# TG 16:0_16:1_22:5

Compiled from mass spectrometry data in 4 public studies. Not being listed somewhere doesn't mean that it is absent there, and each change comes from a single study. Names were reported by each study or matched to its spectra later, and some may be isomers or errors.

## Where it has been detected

- HEK293 cells (Homo sapiens)	1 study
- U2OS cells (Homo sapiens)	1 study
- adipocyte spheroids (Homo sapiens)	1 study
- liver (Mus musculus)	1 study

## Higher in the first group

- human U2OS osteosarcoma cells expressing Dmr-PERK; dimerizer (8 h) vs untreated: 1.5-fold (n=3)
- human U2OS osteosarcoma cells expressing Dmr-PERK; dimerizer (24 h) vs untreated: 2.6-fold (n=3)